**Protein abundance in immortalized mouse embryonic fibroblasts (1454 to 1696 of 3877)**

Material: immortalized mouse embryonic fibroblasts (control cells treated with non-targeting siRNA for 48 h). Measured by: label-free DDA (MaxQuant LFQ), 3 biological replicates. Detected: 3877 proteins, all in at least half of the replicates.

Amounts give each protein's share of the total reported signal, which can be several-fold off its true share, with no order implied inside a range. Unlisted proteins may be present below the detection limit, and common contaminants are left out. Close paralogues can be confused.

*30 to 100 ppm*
Aaas [P58742]; Abi1 [Q8CBW3]; Acads [Q07417]; Adnp [Q9Z103]; Ak1 [Q9R0Y5]; Aldh9a1 [Q9JLJ2]; Ankrd52 [Q8BTI7]; Aqr [Q8CFQ3]; Arfgap2 [Q99K28]; Arl8b [Q9CQW2]; Arpin [Q9D0A3]; Ascc3 [E9PZJ8]; Asl [Q91YI0]; Atad1 [Q9D5T0]; Atad2 [Q8CDM1]; Atp13a1 [Q9EPE9].
Atp5f1d [Q9D3D9]; Atp6v1c1 [Q9Z1G3]; Atrx [Q61687]; Atxn2 [O70305]; Baiap2 [Q8BKX1]; Basp1 [Q91XV3]; Blvra [Q9CY64]; Brd4 [Q9ESU6]; Bysl [O54825]; Bzw2 [Q91VK1]; Camk1 [Q91YS8]; Casp8 [O89110]; Ccar2 [Q8VDP4]; Cdc23 [Q8BGZ4]; Cdc42bpb [Q7TT50]; Cep170 [Q6A065].
Champ1 [Q8K327]; Chchd2 [Q9D1L0]; Cltb [Q6IRU5]; Cmtr1 [Q9DBC3]; Cnot7 [Q60809]; Cnpy4 [Q8BQ47]; Cobll1 [Q3UMF0]; Comt [O88587]; Cops7a [Q9CZ04]; Cox6a1 [P43024]; Cox6c [Q9CPQ1]; Cpsf3 [Q9QXK7]; Creld2 [Q9CYA0]; Crkl [P47941]; Csnk1a1 [Q8BK63]; Csnk1d [Q9DC28].
Cstf3 [Q99LI7]; Ctbp1 [O88712]; Ctr9 [Q62018]; Dcaf13 [Q6PAC3]; Ddx3y [Q62095]; Ddx56 [Q9D0R4]; Dhx29 [Q6PGC1]; Dnajc3 [Q91YW3]; Dnajc9 [Q91WN1]; Dohh [Q99LN9]; Dst [Q91ZU6]; Dynlrb1 [P62627]; Dynlt1 [P51807]; Ebna1bp2 [Q9D903]; Eif2ak2 [Q03963]; Eif2b4 [Q61749].
Emc1 [Q8C7X2]; Eny2 [Q9JIX0]; Epha2 [Q03145]; Eppk1 [Q8R0W0]; Eps15l1 [Q60902]; Erc1 [Q99MI1]; Erp29 [P57759]; Fam91a1 [Q3UVG3]; Filip1l [Q6P6L0]; Fth1 [P09528]; Gar1 [Q9CY66]; Gatad2b [Q8VHR5]; Gga1 [Q8R0H9]; Gna11 [P21278]; Gnl1 [P36916]; H2-D1/H2-L [P01899].
H2-K1 [P01901]; Hadhb [Q99JY0]; Hagh [Q99KB8]; Heatr5b [Q8C547]; Herc4 [Q6PAV2]; Hip1 [Q8VD75]; Hnrnpul1 [Q8VDM6]; Hsd17b10 [O08756]; Hspbp1 [Q99P31]; Htatsf1 [Q8BGC0]; Ints3 [Q7TPD0]; Itgav [P43406]; Itpa [Q9D892]; Itpr3 [P70227]; Kif2c [Q922S8]; Lamtor3 [O88653].
Lbr [Q3U9G9]; Ldlr [P35951]; Lgmn [O89017]; Lmnb2 [P21619]; Lrrc40 [Q9CRC8]; Lsm2 [O35900]; Lsm4 [Q9QXA5]; Lsm6 [P62313]; Lsm8 [Q6ZWM4]; Luc7l [Q9CYI4]; Lxn [P70202]; Lypla2 [Q9WTL7]; Map2k3 [O09110]; Mapk14 [P47811]; Mapk3 [Q63844]; Marcks [P26645].
Mat2b [Q99LB6]; Mbd3 [Q9Z2D8]; Mob4 [Q6PEB6]; Mphosph10 [Q810V0]; Mpi [Q924M7]; Mrpl12 [Q9DB15]; Mrps22 [Q9CXW2]; Msto1 [Q2YDW2]; Mtco2 [P00405]; Myo1e [E9Q634]; Nap1l4 [Q78ZA7]; Ncam1 [P13595]; Ncapd3 [Q6ZQK0]; Ndufab1 [Q9CR21]; Ndufs1 [Q91VD9]; Ndufv1 [Q91YT0].
Nherf1 [P70441]; Nmd3 [Q99L48]; Nol11 [Q8BJW5]; Nomo1 [Q6GQT9]; Nt5c [Q9JM14]; Nt5c3b [Q3UFY7]; Nub1 [P54729]; Nup43 [P59235]; Nup85 [Q8R480]; P3h1 [Q3V1T4]; Pak1ip1 [Q9DCE5]; Pakap [O54931]; Parp3 [Q3ULW8]; Pbrm1 [Q8BSQ9]; Pcnp [Q6P8I4]; Pdia5 [Q921X9].
Pfdn1 [Q9CWM4]; Pgam5 [Q8BX10]; Pgls [Q9CQ60]; Pgm2 [Q7TSV4]; Pgp [Q8CHP8]; Phf6 [Q9D4J7]; Pkn2 [Q8BWW9]; Plcb3 [P51432]; Pola1 [P33609]; Ppp1r14b [Q62084]; Ppp1r2 [Q9DCL8]; Ppp1r7 [Q3UM45]; Ppp2r1b [Q7TNP2]; Prim2 [P33610]; Prpf3 [Q922U1]; Psmd10 [Q9Z2X2].
Ptcd3 [Q14C51]; Pus1 [Q9WU56]; Pwp1 [Q99LL5]; Qdpr [Q8BVI4]; Qki [Q9QYS9]; Rab10 [P61027]; Rab1b [Q9D1G1]; Rab3gap2 [Q8BMG7]; Rae1 [Q8C570]; Rbm10 [Q99KG3]; Rbx1 [P62878]; Rcc1 [Q8VE37]; Rfc2 [Q9WUK4]; Rheb [Q921J2]; Ripk1 [Q60855]; Rnf20 [Q5DTM8].
RO60 [O08848]; Rpa2 [Q62193]; Rpa3 [Q9CQ71]; Rpap3 [Q9D706]; Rras2 [P62071]; Rrs1 [Q9CYH6]; RtcA [Q9D7H3]; Rtn1 [Q8K0T0]; Scfd1 [Q8BRF7]; Scoc [Q78YZ6]; Scrib [Q80U72]; Sdf2 [Q9DCT5]; Sdf2l1 [Q9ESP1]; Sec61a1 [P61620]; Sec62 [Q8BU14]; Sec63 [Q8VHE0].
Sgpl1 [Q8R0X7]; Sh3pxd2b [A2AAY5]; Slirp [Q9D8T7]; Sltm [Q8CH25]; Snap29 [Q9ERB0]; Snx27 [Q3UHD6]; Snx4 [Q91YJ2]; Snx6 [Q6P8X1]; Spag9 [Q58A65]; Spart [Q8R1X6]; Strn3 [Q9ERG2]; Sucla2 [Q9Z2I9]; Suclg1 [Q9WUM5]; Swap70 [Q6A028]; Tax1bp3 [Q9DBG9]; Tes [P47226].
Thoc7 [Q7TMY4]; Tial1 [P70318]; Timeless [Q9R1X4]; Timm44 [O35857]; Timm8a1 [Q9WVA2]; Timm9 [Q9WV98]; Tmed10 [Q9D1D4]; Tmem43 [Q9DBS1]; Top2b [Q64511]; Tpm2 [P58774]; Tra2a [Q6PFR5]; Trip10 [Q8CJ53]; Trip6 [Q9Z1Y4]; Trmt112 [Q9DCG9]; Trrap [Q80YV3]; Tsnax [Q9QZE7].
Ttn [A2ASS6]; Tubg1/Tubg2 [P83887]; Txndc17 [Q9CQM5]; Txndc9 [Q9CQ79]; Ube2d3 [P61079]; Ubr5 [Q80TP3]; Ubxn4 [Q8VCH8]; Ufd1 [P70362]; Uqcrfs1 [Q9CR68]; Usp10 [P52479]; Usp47 [Q8BY87]; Vbp1 [P61759]; Vps4b [P46467]; Wdhd1 [P59328]; Xab2 [Q9DCD2]; Znf326 [O88291].
Znf622 [Q91VY9]; Zpr1 [Q62384]; Zw10 [O54692].